# Caenorhabditis elegans hpd-1 (4-hydroxyphenylpyruvate dioxygenase)

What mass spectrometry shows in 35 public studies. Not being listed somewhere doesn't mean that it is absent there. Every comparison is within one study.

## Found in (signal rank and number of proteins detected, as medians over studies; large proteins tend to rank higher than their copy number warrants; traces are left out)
  whole animal  no. 230 of 4300 (5 studies, 130 to 500)
  gravid adult  no. 250 of 3400 (1 study)
  whole body  no. 320 of 4900 (10 studies, middle half 190 to 430)
  whole organism  no. 300 of 3800 (7 studies, 240 to 480)
  young adult  no. 290 of 3000 (4 studies, 220 to 310)
  dauer larva  no. 300 of 3100 (1 study)
  larva  no. 310 of 3300 (1 study)
  L4 larva  no. 410 of 3800 (2 studies, 240 to 580)
  gonad  no. 360 of 2500 (1 study)
  whole worm  no. 380 of 1400 (1 study)
  intestine  no. 550 of 2100 (1 study)
  adult worm  no. 570 of 2100 (1 study)
  germline  no. 470 of 720 (1 study)

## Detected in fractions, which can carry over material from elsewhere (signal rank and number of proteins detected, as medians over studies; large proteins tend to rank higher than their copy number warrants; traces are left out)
  whole-animal lysate, soluble fraction  no. 180 of 4000 (1 study)
  whole animal, insoluble fraction  no. 240 of 3900 (1 study)
  whole-animal lysate, insoluble fraction  no. 340 of 2700 (1 study)
  larva, soluble fraction  no. 220 of 790 (1 study)
  whole animal, polysomes  no. 680 of 2900 (1 study)
  L4 larva, mitochondria  no. 1600 of 5900 (1 study)

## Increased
  mobility class C vs mobility class B [single whole aged Caenorhabditis elegans worms]: 1.6× (n=10)

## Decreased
  adult day 10 vs adult day 1 [single whole adult Caenorhabditis elegans worms]: 1.9× (n=10)
  adult day 10 vs adult day 5 [single whole adult Caenorhabditis elegans worms]: 2.8× (n=10)
  day 6 vs day 0, wild type [insoluble protein aggregates from Caenorhabditis elegans]: 1.8× (n=3)
  added Hsp16.2 vs no added chaperone [insoluble fraction of lysate from non-synchronized hsp-17 deletion Caenorhabditis elegans heated at 37 °C]: 2× (n=4)
  ncl-1 RNAi vs control RNAi at adult day 6 [whole adult Caenorhabditis elegans worms fed E. coli HT115]: 1.5× (n=5)
  ncl-1 RNAi vs control RNAi at adult day 12 [whole adult Caenorhabditis elegans worms fed E. coli HT115]: 1.8× (n=5)
  adult day 12 vs adult day 2, both control RNAi [whole adult Caenorhabditis elegans worms fed E. coli HT115]: 1.6× (n=5)
  200 µg/mL silica nanoparticles vs water mock control [whole 4-day-old adult Caenorhabditis elegans EG1285 unc-47p::GFP GABAergic reporter worms]: 1.8× (n=6)

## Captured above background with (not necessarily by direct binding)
  Sip1 pull-down vs pre-immune serum control, at 37 °C [antiserum co-immunoprecipitations from lysate of mixed-stage Caenorhabditis elegans worms]: 2.8× (n=3)